Ripor1 – Rho family-interacting cell polarization regulator 1, Rattus norvegicus

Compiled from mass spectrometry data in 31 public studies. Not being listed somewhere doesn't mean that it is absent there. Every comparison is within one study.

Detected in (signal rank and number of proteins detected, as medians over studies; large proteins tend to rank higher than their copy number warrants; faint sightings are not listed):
* lateral septum; #1800 of 3800 (1 study)
* cortical neurons; #2000 of 4700 (1 study)
* primitive heart tube; #2600 of 7100 (1 study)
* glomerulus; #2600 of 6200 (1 study)
* spinal cord; #2800 of 6900 (2 studies, 1300 to 4200)
* heart; #2700 of 5300 (4 studies, 330 to 4400)
* hippocampus; #3000 of 6800 (4 studies, 1900 to 4200)
* left ventricle; #2800 of 5400 (1 study)
* left atrium; #2900 of 5600 (1 study)
* right ventricle; #2800 of 5300 (1 study)
* frontal cortex; #3200 of 6700 (1 study)
* heart primordium; #3500 of 7200 (1 study)
* right atrium; #3100 of 5700 (1 study)
* brain; #3200 of 5700 (2 studies, 1700 to 4800)
* medial prefrontal cortex; #2900 of 4500 (1 study)
* lung; #3100 of 5100 (3 studies, 1900 to 3800)
* trigeminal ganglion; #3200 of 4800 (1 study)
* nucleus accumbens; #3500 of 5900 (2 studies, 3100 to 3900)
* neurointermediate lobe of pituitary; #4000 of 7400 (2 studies, 3600 to 4300)
* cardiomyocytes; #3700 of 5500 (1 study)
* kidney tubules; #3900 of 5900 (1 study)
* INS-1E cells; #5400 of 10000 (1 study)
* cultured neuronal cells; #4300 of 6300 (1 study)
* kidney; #5000 of 7600 (2 studies, 4400 to 5600)
* bone marrow mesenchymal stromal cells; #5000 of 7300 (1 study)

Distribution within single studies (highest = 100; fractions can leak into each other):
* fractions of INS-1E cells: cytoplasm 100, whole 49, membranes 8, nucleus 8

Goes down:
* thapsigargin 200 nM (16 h) vs untreated [rat INS-1E insulinoma cells]: 1.7x (n=2)
* thapsigargin 200 nM (24 h) vs untreated [rat INS-1E insulinoma cells]: 1.9x (n=2)

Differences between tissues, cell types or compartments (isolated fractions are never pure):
* membrane fraction vs total lysate [Rattus norvegicus INS-1E cells]: 7.5x lower (n=3)
* tubules vs glomeruli, after ex vivo perifusion [Rattus norvegicus]: 3.9x lower (n=3)

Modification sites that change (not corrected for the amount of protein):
* S347 phosphorylation (Q4FZU8): DNP vs untreated [differentiated rat L6 myotubes]: 3.7x lower (n=4)
* T351 phosphorylation (Q4FZU8): DNP vs untreated [differentiated rat L6 myotubes]: 3.1x lower (n=4)
* T351 phosphorylation (Q4FZU8): aripiprazole vs untreated [differentiated rat L6 myotubes]: 1.6x lower (n=4)
* T351 phosphorylation (Q4FZU8): hyperosmotic stress vs untreated [differentiated rat L6 myotubes]: 2.2x lower (n=3)